== Homo sapiens Q5U000 (Cathepsin Z) ==

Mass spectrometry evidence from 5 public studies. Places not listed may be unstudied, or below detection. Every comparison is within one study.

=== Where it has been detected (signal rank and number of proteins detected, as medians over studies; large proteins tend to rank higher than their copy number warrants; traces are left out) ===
• hTERT-BJ-5ta fibroblasts | #430 of 2300 (1 study)
• liver microtissues | #380 of 1300 (1 study)
• coronary artery smooth muscle cells | #1300 of 3600 (2 studies, 1200 to 1300)
• craniopharyngioma | #1700 of 5300 (1 study)